# Bacteroides thetaiotaomicron BT_4345 30S ribosomal protein S1

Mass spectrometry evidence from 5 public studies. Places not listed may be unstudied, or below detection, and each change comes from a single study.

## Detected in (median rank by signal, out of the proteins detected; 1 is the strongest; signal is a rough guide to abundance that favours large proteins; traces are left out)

• cultured cells (Bacteroides thetaiotaomicron with Agathobacter rectalis) — #17 of 2000 (1 study)
• cultured cells — #29 of 1900 (4 studies, 16 to 67)

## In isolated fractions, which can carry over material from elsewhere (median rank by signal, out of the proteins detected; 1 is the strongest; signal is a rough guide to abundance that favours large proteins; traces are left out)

• cultured cells, membranes — #75 of 3200 (1 study)

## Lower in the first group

• egg-white protein vs glucose as sole carbon source, in Bacteroides thetaiotaomicron VPI-5482 cultures in minimal medium: 2.6x (n=3)
• mucin vs glucose as sole carbon source, in Bacteroides thetaiotaomicron VPI-5482 cultures in minimal medium: 2.2x (n=3)
• soy protein vs glucose as sole carbon source, in Bacteroides thetaiotaomicron VPI-5482 cultures in minimal medium: 2.1x (n=3)
• egg-white protein vs yeast protein as sole carbon source, in Bacteroides thetaiotaomicron VPI-5482 cultures in minimal medium: 1.9x (n=4)